## Arabidopsis thaliana ATTI3 – Defensin-like protein 194 [O22867]

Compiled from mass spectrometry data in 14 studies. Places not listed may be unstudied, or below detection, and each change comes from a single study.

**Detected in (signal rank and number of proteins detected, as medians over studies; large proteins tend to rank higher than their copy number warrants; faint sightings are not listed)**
- mature pollen; no. 140 of 3700 (1 study)
- leaf; no. 1700 of 3100 (4 studies, 720 to 1900)
- leaf epidermis; no. 2000 of 3700 (1 study)
- root; no. 2600 of 4700 (2 studies, 1500 to 3800)
- whole plant; no. 2700 of 4600 (1 study)
- leaf epidermis (Arabidopsis thaliana with Fusarium graminearum); no. 2400 of 3600 (1 study)
- seed; no. 4000 of 7800 (1 study)

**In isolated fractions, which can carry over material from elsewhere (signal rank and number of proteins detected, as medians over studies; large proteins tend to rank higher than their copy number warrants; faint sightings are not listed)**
- rosette, apoplast; no. 71 of 820 (1 study)

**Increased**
- 150 mM NaCl (24 h) vs control medium — roots of 21-day-old Arabidopsis thaliana Col-0 seedlings — 1.8x (n=3)
- 150 mM NaCl for 2 days vs untreated, in Col-0 — seedlings of Arabidopsis thaliana Col-0 — 2.2x (n=3)
- snap33-1 mutant vs wild type — 12-day-old Arabidopsis thaliana seedlings — 3.8x (n=3)

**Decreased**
- cold acclimation vs non-acclimated — apoplastic cell wall-associated proteins extracted with CaCl2 from rosettes of Arabidopsis thaliana accession Col-0 — 2x (n=4)
- var1-1 mutant vs wild type, under cold stress at 12 °C — whole Arabidopsis thaliana plants — 1.6x (n=3)